**NADP-dependent malic enzyme 2 (NADP-ME2), Arabidopsis thaliana**

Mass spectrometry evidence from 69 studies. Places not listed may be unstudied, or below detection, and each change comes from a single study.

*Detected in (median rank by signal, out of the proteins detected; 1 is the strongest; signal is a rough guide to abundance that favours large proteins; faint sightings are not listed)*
  cell suspension culture — #22 of 4800 (1 study)
  leaf epidermis — #20 of 3700 (1 study)
  leaf epidermis (Arabidopsis thaliana with Fusarium graminearum) — #20 of 3600 (1 study)
  root — #60 of 4800 (7 studies, 40 to 1300)
  whole plant — #320 of 4600 (5 studies, 77 to 1300)
  cultured cells — #370 of 3500 (3 studies, 200 to 700)
  shoot — #430 of 4100 (6 studies, 180 to 1100)
  seedling — #430 of 3500 (16 studies, middle half 290 to 530)
  leaf — #340 of 2100 (17 studies, middle half 190 to 450)
  seedling (Arabidopsis thaliana with Actinacidiphila cocklensis) — #380 of 2400 (1 study)
  leaf trichomes — #250 of 940 (1 study)
  seedling (Arabidopsis thaliana with Actinacidiphila bryophytorum) — #430 of 2400 (1 study)
  rosette — #500 of 2500 (5 studies, 310 to 760)
  embryo — #1000 of 1900 (1 study)
  seed — #3400 of 7800 (1 study)

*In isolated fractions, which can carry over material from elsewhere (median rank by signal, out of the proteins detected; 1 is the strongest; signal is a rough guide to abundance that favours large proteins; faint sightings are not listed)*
  cell suspension culture, soluble fraction — #63 of 6000 (1 study)
  leaf apoplast, apoplastic fluid (Arabidopsis thaliana with Albugo candida) — #56 of 2000 (1 study)
  leaf, apoplastic fluid — #67 of 1300 (1 study)
  leaf apoplast, apoplastic fluid (Arabidopsis thaliana with Albugo laibachii) — #86 of 2000 (1 study)
  cotyledon, soluble fraction — #93 of 1800 (1 study)
  hypocotyl, cytosol — #200 of 2900 (1 study)
  leaf apoplast, apoplastic fluid — #160 of 1400 (2 studies, 110 to 200)
  leaf, membranes — #290 of 2600 (1 study)
  root, plasma membrane — #820 of 4800 (1 study)
  cultured cells, clathrin-coated vesicles — #760 of 3400 (1 study)
  leaf, cell wall — #690 of 2300 (1 study)

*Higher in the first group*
  seeds of Arabidopsis thaliana accession Col-0 | imbibed (48 h) vs after-ripened seeds, monosomal fraction | 3.7× (n=3)
  10-day-old Arabidopsis thaliana Col-0 seedlings grown in liquid culture | flg22 (16 h) vs untreated | 2× (n=3)
  Arabidopsis thaliana Col-0 plants | nitrogen starvation vs control with nitrogen | 1.5× (n=4)

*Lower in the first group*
  leaves of hydroponically grown Arabidopsis thaliana plants carrying dexamethasone-inducible HvCKX2 (DEX:CKX) | cold (5 °C, 7 days) in the dark vs 20 °C at standard light, both with dexamethasone | 1.5×

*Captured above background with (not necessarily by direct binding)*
  GFP-trap pull-downs from rosette leaves of Arabidopsis thaliana 6 h after Pf0-1 avrRps4 infiltration | SAG101-YFP pull-down vs YFP alone | 2.1× (n=4)